Gatad2a, Transcriptional repressor p66 alpha, Mus musculus

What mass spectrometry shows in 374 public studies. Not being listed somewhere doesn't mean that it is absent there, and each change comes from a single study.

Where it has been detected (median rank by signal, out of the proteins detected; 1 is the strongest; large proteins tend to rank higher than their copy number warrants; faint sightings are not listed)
- γδT17 cells	rank 100 of 6100 (1 study)
- hepatoma cells	rank 920 of 8600 (1 study)
- B16-F10 cells	rank 860 of 7400 (1 study)
- MutuDC cells	rank 820 of 6400 (1 study)
- ML-1 cells	rank 910 of 7000 (1 study)
- pluripotent stem cells	rank 990 of 7000 (1 study)
- natural killer cells	rank 820 of 4600 (1 study)
- blood progenitor cells	rank 1100 of 8300 (1 study)
- spermatogonia	rank 940 of 5900 (2 studies, 500 to 1400)
- MH22a cells	rank 1000 of 6300 (1 study)
- activated CD4+ T cells	rank 880 of 4600 (2 studies, 750 to 1000)
- induced regulatory T cells	rank 810 of 3800 (1 study)
- intestinal crypts	rank 820 of 3800 (2 studies, 710 to 940)
- cytotoxic T cells	rank 1100 of 6600 (5 studies, 970 to 1500)
- mast cells	rank 1100 of 6600 (1 study)
- Th17 cells	rank 970 of 4600 (2 studies, 350 to 1600)
- retinal progenitor cells	rank 1000 of 4700 (1 study)
- posterior presomitic mesoderm	rank 1300 of 7400 (1 study)
- B cells	rank 1100 of 6000 (3 studies, 940 to 1300)
- colon epithelium (Mus musculus with Citrobacter rodentium)	rank 1200 of 6300 (1 study)
- somites	rank 1300 of 7500 (1 study)
- pancreatic cancer organoids	rank 1100 of 5100 (1 study)
- cortical cultures	rank 500 of 1100 (1 study)
- anterior presomitic mesoderm	rank 1300 of 7500 (1 study)
- activated B cells	rank 1400 of 7800 (2 studies, 1300 to 1400)
- preCFU-E bone marrow progenitors	rank 1100 of 4400 (1 study)
- head	rank 1200 of 5800 (1 study)
- spleen B cells	rank 1200 of 5900 (2 studies, 1200 to 1300)
- Th2 cells	rank 1400 of 7200 (2 studies, 1000 to 1800)
- CD8+ T cells	rank 1300 of 6500 (14 studies, middle half 1100 to 1500)
- embryonic stem cells	rank 1200 of 5000 (25 studies, middle half 890 to 1500)
- lung adenocarcinoma cells	rank 1300 of 5500 (1 study)
- BMA3.1A7 cells	rank 1300 of 5500 (1 study)
- T cells	rank 1400 of 6100 (3 studies, 910 to 1500)
- gastruloids	rank 1300 of 5000 (1 study)
- blood basophils	rank 1100 of 3700 (1 study)
- preMegE bone marrow progenitors	rank 1200 of 4200 (1 study)
- spermatocytes	rank 1500 of 7000 (1 study)
- Pfa1 cells	rank 1200 of 4100 (1 study)
- bone marrow pro/pre-B cells	rank 1200 of 4200 (1 study)
- J774A.1 cells	rank 1500 of 5900 (1 study)
- embryo	rank 1400 of 5400 (2 studies, 1100 to 1700)
- naive CD8+ T cells	rank 1300 of 4700 (2 studies, 990 to 1700)
- lymph node T cells	rank 1600 of 7000 (1 study)
- lineage-negative bone marrow cells	rank 1300 of 4000 (1 study)
- CGR8 cells	rank 1500 of 6000 (1 study)
- leukemia stem cells	rank 1600 of 6100 (2 studies, 1500 to 1600)
- Neuro-2a cells	rank 1500 of 5200 (2 studies, 1200 to 1700)
- bone marrow monocytes	rank 1300 of 4100 (1 study)
- cancer-associated fibroblasts	rank 1600 of 5500 (1 study)
- B16 cells	rank 1600 of 5600 (1 study)
- LLC cells	rank 1600 of 5500 (1 study)
- marginal zone B cells	rank 1600 of 4900 (1 study)
- splenic marginal zone B cells	rank 1600 of 4900 (1 study)
- colon epithelial cells	rank 1700 of 5800 (4 studies, 1200 to 2000)
- intestine	rank 2000 of 7600 (3 studies, 1300 to 2900)
- CD4+ T cells	rank 1900 of 7100 (7 studies, 620 to 2300)
- neocortex	rank 1600 of 5100 (1 study)
- IMG microglial cells	rank 2000 of 7700 (2 studies, 1600 to 2400)
- intestinal organoids	rank 1700 of 5300 (2 studies, 1500 to 1900)
- cecal submucosal edema	rank 1100 of 2100 (1 study)
- bEnd.3 cells	rank 1800 of 5600 (1 study)
- spinal cord neural stem cells	rank 1800 of 5400 (1 study)
- glomeruli	rank 2400 of 9700 (1 study)
- AML cells	rank 1800 of 5600 (1 study)
- blastocyst	rank 1600 of 4400 (3 studies, 1200 to 2400)
- MEF cells	rank 1800 of 5100 (1 study)
- thymus	rank 2200 of 7900 (2 studies, 2000 to 2400)
- muscle stem cells	rank 1900 of 5900 (2 studies, 1300 to 2500)
- KP-1 cells	rank 1500 of 3600 (1 study)
- glomerular endothelial cells	rank 1600 of 4000 (1 study)
- Ba/F3 cells	rank 1800 of 4900 (3 studies, 1700 to 2300)
- activated splenocytes	rank 1800 of 5000 (1 study)
- E0771 cells	rank 2000 of 6000 (1 study)
- RAW264.7 cells	rank 1900 of 5300 (3 studies, 1800 to 2500)
- bone marrow-derived macrophages	rank 2000 of 6200 (7 studies, 1600 to 4200)
- BV-2 cells	rank 2100 of 6200 (3 studies, 330 to 3100)
- fibroblasts	rank 2100 of 6400 (2 studies, 1700 to 2600)
- embryo head	rank 2300 of 7400 (1 study)
- LM3 cells	rank 2000 of 5800 (1 study)
- immortalized bone marrow-derived macrophages	rank 1800 of 4400 (5 studies, 1500 to 2700)
- mIMCD-3 cells	rank 2000 of 5100 (2 studies, 1500 to 2400)
- bone marrow neutrophils	rank 1800 of 4000 (3 studies, 1200 to 1800)
- primary myoblasts	rank 2000 of 5000 (2 studies, 1500 to 2500)
- CLU177 cells	rank 1800 of 4100 (1 study)
- kidney medullary cells	rank 1800 of 4200 (1 study)
- activated T cells	rank 1400 of 2300 (1 study)
- Hoxb8-FL cells	rank 1500 of 2600 (1 study)
- embryonic fibroblasts	rank 2300 of 6400 (18 studies, middle half 1800 to 3000)
- blood myeloid cells	rank 2200 of 6000 (1 study)
- peritoneal exudate cells	rank 2000 of 4700 (1 study)
- abscess interface (Mus musculus with Staphylococcus aureus)	rank 1400 of 2200 (1 study)
- naive CD4+ T cells	rank 1800 of 3800 (3 studies, 1700 to 1800)
- neural retina	rank 2300 of 6200 (2 studies, 2100 to 2500)
- osteoclasts	rank 1700 of 3400 (1 study)
- lung neutrophils	rank 1800 of 3800 (1 study)
- pancreatic epithelial cells	rank 2200 of 5400 (1 study)
- immortalized macrophages	rank 2100 of 4900 (1 study)
- AML12 cells	rank 1900 of 4100 (3 studies, 1800 to 2300)
- femur	rank 2300 of 6200 (1 study)
- spinal cord stem cell cultures	rank 2100 of 4900 (1 study)
- NIH-3T3 cells	rank 2400 of 6200 (4 studies, 1500 to 4500)
- spleen	rank 2600 of 7500 (9 studies, middle half 2000 to 2800)
- intestinal epithelial cells	rank 2600 of 7300 (1 study)
- macrophages	rank 2200 of 5500 (2 studies, 2000 to 2400)
- NCU10K cells	rank 1800 of 3600 (1 study)
- colon (Mus musculus with Citrobacter rodentium)	rank 2100 of 4700 (1 study)
- Hoxb8 progenitor cells	rank 2100 of 4800 (1 study)
- lung tumor	rank 2200 of 5000 (2 studies, 1400 to 3000)
- retina	rank 2100 of 4500 (9 studies, middle half 1200 to 2300)
- Paneth cells	rank 2100 of 4600 (1 study)
- cardiac outflow tract	rank 2500 of 6200 (1 study)
- pre-B cells	rank 1700 of 3000 (2 studies, 1500 to 1900)
- KPK cells	rank 1900 of 3700 (1 study)
- tenocytes	rank 2500 of 6200 (1 study)
- cortical neurons	rank 2400 of 5500 (3 studies, 1300 to 4600)
- Paneth cells (Mus musculus with Salmonella enterica)	rank 2200 of 4600 (1 study)
- forearm bone	rank 2600 of 6400 (1 study)
- T-cell blasts	rank 2100 of 4100 (1 study)
- neuroblastoma tumor	rank 3000 of 8200 (2 studies, 2200 to 3700)
- pelvis	rank 2600 of 6100 (1 study)
- podocytes	rank 2800 of 7400 (1 study)
- microglia	rank 2700 of 6700 (6 studies, 1700 to 5100)
- round spermatids	rank 2600 of 6100 (2 studies, 2200 to 3100)
- ileum	rank 2700 of 6100 (1 study)
- GT1-7 cells	rank 2200 of 4200 (1 study)
- NSC-34 cells	rank 2800 of 6300 (1 study)
- lung	rank 2800 of 6300 (13 studies, middle half 2300 to 3900)
- glomerulus	rank 2800 of 6200 (4 studies, 2500 to 3600)
- distal colon	rank 2700 of 6000 (1 study)
- embryonic cerebral cortex	rank 2800 of 6200 (2 studies, 2700 to 2800)
- bone marrow inflammatory monocytes	rank 2900 of 6700 (1 study)
- proximal colon	rank 2700 of 5900 (1 study)
- colon	rank 3200 of 8200 (4 studies, 2600 to 4300)
- cecum	rank 2300 of 4200 (1 study)
- adipose tissue	rank 2900 of 6500 (1 study)
- liver sinusoidal endothelial cells	rank 2900 of 6500 (1 study)
- neural stem cells	rank 2300 of 4000 (3 studies, 1700 to 2600)
- hematopoietic progenitor cells	rank 3000 of 6600 (1 study)
- pancreatic islets	rank 3100 of 7200 (4 studies, 2400 to 3500)
- hepatocytes	rank 3000 of 6600 (3 studies, 2000 to 3800)
- liver endothelial cells	rank 2400 of 4100 (1 study)
- cortical neurons (Mus musculus with West Nile virus)	rank 2600 of 4800 (1 study)
- peritoneal macrophages	rank 3100 of 6800 (1 study)
- paw skin	rank 3100 of 6900 (2 studies, 3100 to 3200)
- MIN6 cells	rank 3400 of 8300 (1 study)
- heart	rank 3000 of 6500 (3 studies, 2500 to 4200)
- ovary	rank 3100 of 6900 (2 studies, 2300 to 4000)
- pancreatic cancer cells	rank 3200 of 7100 (1 study)
- primary hepatocytes	rank 2700 of 4900 (2 studies, 2300 to 3100)
- bone marrow	rank 3300 of 7600 (2 studies, 3200 to 3500)
- astrocytes	rank 3200 of 6800 (2 studies, 3100 to 3300)
- peritoneal mast cells	rank 2700 of 4700 (1 study)
- inhibitory forebrain neurons	rank 2400 of 3800 (1 study)
- testis	rank 3300 of 7200 (5 studies, 1800 to 4800)
- heart left ventricle	rank 2800 of 5000 (1 study)
- kidney	rank 3500 of 7800 (4 studies, 2800 to 4100)
- Hoxb8-derived macrophages	rank 2600 of 4300 (1 study)
- C2C12 cells	rank 3100 of 6100 (2 studies, 2900 to 3300)
- lung fibroblasts	rank 3300 of 7100 (1 study)
- full-grown oocytes	rank 2300 of 3400 (1 study)
- frontal cortex	rank 2600 of 4200 (1 study)
- N9 microglia	rank 3200 of 6300 (1 study)
- diaphragm	rank 3200 of 6100 (1 study)
- small intestine epithelium	rank 2700 of 4200 (2 studies, 2200 to 3200)
- liver	rank 3200 of 6000 (35 studies, middle half 2600 to 3800)
- skin fibroblasts	rank 3100 of 5400 (1 study)
- cultured microglia	rank 3500 of 7000 (1 study)
- fetal liver HSPCs	rank 2600 of 3800 (1 study)
- gastric epithelial cells	rank 2800 of 4400 (1 study)
- small cell lung cancer cells	rank 3200 of 5700 (1 study)
- alveolar type 2 cells	rank 2600 of 3700 (1 study)
- mini-oocytes	rank 3400 of 6000 (1 study)
- splenic red pulp macrophages	rank 3500 of 6400 (1 study)
- cortical astrocytes	rank 3600 of 6500 (1 study)
- stomach	rank 4000 of 7700 (3 studies, 2900 to 4000)
- cortical GFP-negative cells	rank 3100 of 4700 (1 study)
- large intestine	rank 3900 of 7300 (1 study)
- epididymal white adipose tissue	rank 3100 of 4600 (2 studies, 2900 to 3300)
- kidney glomerulus	rank 4300 of 8800 (1 study)
- iKras PDAC cells	rank 3300 of 5100 (1 study)
- brain endothelial cells	rank 3700 of 6400 (2 studies, 3400 to 4100)
- Hepa 1-6 cells	rank 4200 of 7800 (1 study)
- gonadal white adipocytes	rank 4300 of 7600 (1 study)
- brain	rank 4600 of 8600 (4 studies, 4300 to 5500)
- cerebellum	rank 4200 of 6900 (3 studies, 3900 to 4700)
- spinal cord macrophages	rank 4700 of 8400 (1 study)
- subcutaneous adipose tissue	rank 4100 of 6200 (2 studies, 2500 to 5700)
- brown adipose tissue	rank 4300 of 6600 (2 studies, 3400 to 5200)
- visceral adipose tissue	rank 4200 of 6300 (2 studies, 2700 to 5800)
- cerebral cortex	rank 4300 of 6300 (1 study)
- skeletal muscle	rank 4800 of 7500 (2 studies, 4000 to 5500)
- hippocampal neurons	rank 4900 of 8000 (1 study)
- thoracic aorta	rank 4900 of 7900 (1 study)
- forebrain	rank 4900 of 7600 (1 study)
- pancreas	rank 5500 of 7900 (1 study)
- primary neurons	rank 6300 of 9200 (1 study)

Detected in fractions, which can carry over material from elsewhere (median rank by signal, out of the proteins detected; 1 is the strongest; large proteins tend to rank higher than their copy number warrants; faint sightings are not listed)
- embryonic fibroblasts, chromatin gradient fraction 2	rank 50 of 1900 (1 study)
- leptotene/zygotene spermatocytes, chromatin	rank 110 of 1700 (1 study)
- embryonic stem cells, mitotic chromosomes	rank 190 of 3100 (1 study)
- embryonic stem cells, nucleus	rank 310 of 4900 (2 studies, 180 to 440)
- early differentiated embryonic stem cells, chromatin	rank 320 of 4200 (1 study)
- pachytene/diplotene/diakinesis spermatocytes, chromatin	rank 230 of 2000 (1 study)
- epiblast stem cells, chromatin	rank 340 of 4000 (1 study)
- embryonic stem cells, chromatin	rank 320 of 3400 (6 studies, 200 to 540)
- embryonic stem cells, acid-extracted histones	rank 200 of 1200 (1 study)
- pluripotent stem cells, chromatin	rank 430 of 5600 (1 study)
- embryonic stem cells, nuclear extract	rank 410 of 3200 (2 studies, 220 to 610)
- C2C12 cells, nucleus	rank 660 of 5800 (1 study)
- forebrain excitatory neurons, nucleus	rank 460 of 2100 (1 study)
- stem cells, chromatin	rank 910 of 4300 (1 study)
- bone marrow, membranes	rank 2000 of 8500 (1 study)

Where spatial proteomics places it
- nucleus	kidney, liver

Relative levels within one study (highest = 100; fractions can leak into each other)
- glomerular endothelial cells 100, podocytes 43
- lung 100, kidney 28
- MII oocytes 100, late 1-cell embryo 51, late 2-cell embryo 7
- blastocyst 100, MII oocytes 31, late 1-cell embryo 19, morula 19, down to late 2-cell embryo 5
- microglia 100, BV-2 cells 35, cultured microglia 21
- kidney 100, liver 89, brain 50
- paw skin 100, sciatic nerve 30, dorsal root ganglion 26, dorsal spinal cord 21
- fractions of neural stem cells: nucleus 100, whole 14, cytosol 3

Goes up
- mouse oocytes and preimplantation embryos; 8-cell embryo vs 4-cell embryo: 2.7-fold (n=3)
- blastocysts from C57BL/6J female x PWK/PhJ male mice, cultured in vitro from 8-cell embryos vs full-grown oocytes of C57BL/6J female mice; blastocyst vs full-grown oocyte: 4.1-fold (n=2)
- decellularized extracellular matrix of colon from mice; DSS colitis day 80 vs healthy: 2.4-fold (n=5)
- EpCAM+ colonic epithelial cells sorted from distal colon of C57BL/6 mice; wild-type C. rodentium-attached cells (6 dpi) vs uninfected: 1.5-fold (n=3)
- EpCAM+ colonic epithelial cells sorted from distal colon of C57BL/6 mice; CRM12 C. rodentium-attached cells (6 dpi) vs uninfected: 1.5-fold (n=3)
- duodenum of adult MCPT5WT x ST2f/f littermate control mice; Hpb infection (day 14) vs naive, in control mice: 1.6-fold (n=4)
- medium conditioned for 24 h by gonadal white adipose tissue adipocytes from high-fat-diet-fed mice; medium from Atg7 knockout adipocytes vs medium from wild type adipocytes, both on high-fat diet: 1.9-fold (n=4)
- immortalized mouse macrophages (wild type); LPS (6 h) vs untreated: 1.6-fold (n=3)
- immortalized mouse macrophages with CRISPR MARCKS knockout; LPS (6 h) vs untreated, in MARCKS knockout cells: 1.5-fold (n=3)
- immortalized mouse macrophages with CRISPR MARCKS knockout; LPS (24 h) vs untreated, in MARCKS knockout cells: 1.7-fold (n=3)

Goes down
- membrane fraction of bone marrow cells from INR leukemic mice co-cultured with bone marrow endothelial cells; Compound 27 Elovl1 inhibitor (7 days) vs vehicle: 1.7-fold (n=3)
- brain of C57BL/6J mice; 4 weeks vs 1 week of age: 1.8-fold (n=9)
- primary cortical neurons cultured from E16.5 C57BL/6 mouse embryos; NMDA-induced chemical LTD vs untreated: 1.3-fold (n=4)
- cultured mouse cells with mutant ZNG1 vs cultured mouse cells with wild-type ZNG1; ZNG1 mutant vs wild type, both with Beng50: 1.8-fold (n=4)
- cultured dorsal root ganglion explants of adult wild-type mice; oxaliplatin (50 uM, 48 h) vs vehicle: 1.6-fold (n=4)
- cultured early preimplantation embryos of mice; untreated culture for 12 h vs 0 h: 4.9-fold (n=2)
- neutrophils differentiated from mouse Hoxb8 cells for 4 days vs mouse Hoxb8 cell-derived progenitors, before differentiation; day 4 neutrophils vs day 0 progenitors, control cells: 2.7-fold (n=3)
- hypothalamus of male diet-induced obese C57BL/6J mice; GLP-1RA vs vehicle: 2.1-fold (n=5)
- mini-gut organoids grown from mouse Lgr5+ intestinal stem cells in Matrigel; differentiated enterocyte-like state (Wnt inhibition with IWP-2) vs crypt-like state (Wnt stimulation with CHIR99021): 1.6-fold (n=3)
- mini-gut organoids grown in Matrigel from mouse Lgr5+ intestinal stem cells; differentiated (Wnt inhibition, IWP-2) vs crypt-like (Wnt stimulation, CHIR99021): 1.6-fold (n=3)
- kidney of C57BL/6J mice; 4 weeks vs 1 week of age: 1.7-fold (n=10)
- late 2-cell embryos of B6D2F1 mice vs late 1-cell embryos of B6D2F1 mice; late 2-cell embryos vs late 1-cell embryos: 7-fold (n=2)
- mouse oocytes and preimplantation embryos; late 2-cell embryo vs late 1-cell embryo: 4.1-fold (n=3)
- neocortex lysate of CD-1 mice; E15.5 vs E14: 1.9-fold (n=3)
- neocortex lysate of CD-1 mice; P0 vs E17: 2.1-fold (n=3)
- oocytes isolated from mouse ovaries; postnatal day 21 vs day 15: 2.3-fold (n=6)
- pancreatic islets of female mice; beta-cell Vps41 knockout vs floxed control: 1.6-fold (n=3)
- primary hepatocytes isolated from liver of adult male C57BL/6NTac mice and 2D-cultured vs liver of adult male C57BL/6NTac mice; 24 h 2D culture of primary hepatocytes vs whole liver: 2.5-fold (n=8)

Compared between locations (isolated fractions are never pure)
- Mus musculus; brain capillary fraction vs whole brain lysate: 7.2-fold higher (n=4)
- fractions of E14 mouse embryonic stem cells; nuclear extract vs cytosolic fraction: 9-fold higher (n=2)
- Mus musculus; kidney vs brain: 2-fold higher (n=2)
- Mus musculus; liver vs brain: 1.8-fold higher (n=2)
- Mus musculus; lung vs kidney: 3.1-fold higher (n=3)
- Mus musculus nuclear extract; lung vs liver, ZT7: 2.3-fold lower (n=3)
- mouse neural stem cells; nucleus vs whole cell input: 7.3-fold higher (n=4)
- mouse neural stem cells; nucleus vs cytosol: 34-fold higher (n=4)
- Mus musculus; pDC vs cDC1: 1.6-fold lower (n=4)
- Mus musculus; podocytes vs endothelial cells: 2.4-fold lower (n=5)
- Mus musculus; outer nuclear layer vs photoreceptor segments, in control mice: 5.5-fold higher (n=6)

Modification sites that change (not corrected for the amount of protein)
- S103 phosphorylation (Q8CHY6): mouse Ba/F3 pro-B cells expressing JAK2 V617F; Ybx1 shRNA knockdown vs non-targeting shRNA: 1.5-fold higher (n=4)
- S105 phosphorylation (Q8CHY6): mouse Ba/F3 pro-B cells expressing JAK2; ruxolitinib and EPO vs EPO alone, wild-type JAK2: 1.7-fold higher (n=4)
- S110 phosphorylation (Q8CHY6): liver of adult male fasted mice with inducible hepatocyte-specific Lkb1 deletion or Cre-negative Lkb1 flox littermate controls; hepatocyte Lkb1 knockout vs wild type, fasted: 7.6-fold lower (n=4)
- S335 phosphorylation (Q8CHY6): mouse Ba/F3 cells expressing FLT3-ITD with the insertion in the juxtamembrane domain; quizartinib (24 h) vs untreated: 2.7-fold lower (n=4)
- S335 phosphorylation (Q8CHY6): mouse embryonic stem cells grown in SILAC medium; etoposide (0.5 µM, 4 h) vs untreated: 1.6-fold lower (n=2)
- S335 phosphorylation (Q8CHY6): mouse NIH3T3 cell clones stably expressing human Erk1; day 3 vs day 1 after plating, wild-type Erk1: 2.8-fold lower (n=3)
- S335 phosphorylation (Q8CHY6): mouse NIH3T3 cell clones stably expressing human Erk1; day 3 vs day 1 after plating, Erk1 R84H: 2.7-fold lower (n=3)
- S545 phosphorylation (Q8CHY6): mouse 3T3-L1 adipocytes differentiated in culture; dexamethasone vs untreated, both insulin-stimulated: 1.8-fold lower (n=4)
- S545 phosphorylation (Q8CHY6): mouse 3T3-L1 adipocytes differentiated in culture; antimycin A vs untreated, both insulin-stimulated: 3.4-fold lower (n=4)
- S69 phosphorylation (Q8CHY6): mouse embryonic stem cells grown in SILAC medium; cisplatin (5 µM, 4 h) vs untreated: 1.6-fold higher (n=6)
- S69 phosphorylation (Q8CHY6): mouse embryonic stem cells grown in SILAC medium; etoposide (0.5 µM, 4 h) vs untreated: 3.7-fold higher (n=2)
- S96 phosphorylation (Q8CHY6): mouse embryonic stem cells grown in SILAC medium; etoposide (0.5 µM, 4 h) vs untreated: 1.6-fold lower (n=2)
- T185 phosphorylation (Q8CHY6): mouse Ba/F3 pro-B cells expressing JAK2; EPO vs untreated, wild-type JAK2: 1.9-fold higher (n=4)
- T185 phosphorylation (Q8CHY6): mouse Ba/F3 pro-B cells expressing JAK2; ruxolitinib and EPO vs EPO alone, wild-type JAK2: 1.9-fold lower (n=4)
- T185 phosphorylation (Q8CHY6): ULK1/ULK2 double knockout mouse embryonic fibroblasts; HBSS starvation (1 h) vs fed DMEM, in ULK1-re-expressing cells: 1.5-fold lower (n=5)
- T185 phosphorylation (Q8CHY6): mouse embryonic stem cells grown in SILAC medium; etoposide (0.5 µM, 4 h) vs untreated: 1.6-fold lower (n=2)
- T185 phosphorylation (Q8CHY6): Erk1-knockout, Erk2-null mouse embryonic stem cells expressing analogue-sensitive Erk2 Q103A and inducible cRAF-ErT2; 1-NM-PP1 vs DMSO pretreatment, both with 4OHT induction: 1.4-fold lower (n=3)
- T185 phosphorylation (Q8CHY6): mouse NIH3T3 cell clones stably expressing human Erk1; day 3 vs day 1 after plating, wild-type Erk1: 2.3-fold lower (n=3)